== Carboxyltransferase domain-containing protein (PA0495) in Pseudomonas aeruginosa ==

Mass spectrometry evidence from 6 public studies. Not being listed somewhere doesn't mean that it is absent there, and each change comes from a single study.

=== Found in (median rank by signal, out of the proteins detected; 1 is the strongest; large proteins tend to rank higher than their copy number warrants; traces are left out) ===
cultured cells (Pseudomonas aeruginosa with Pseudomonas phage WCHPA-P1) — #1300 of 3400 (1 study)
cultured cells (Pseudomonas aeruginosa with Pseudomonas phage phiKZ) — #1700 of 3300 (1 study)
cultured cells — #1800 of 3800 (4 studies, 1600 to 2300)

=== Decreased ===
oxaborole-resistant mutant 7 vs wild type — Pseudomonas aeruginosa cultured in LB medium to early stationary phase — 1.6-fold (n=4)
10 µM D3 vs DMSO — Pseudomonas aeruginosa PAO1 cells — 1.6-fold (n=4)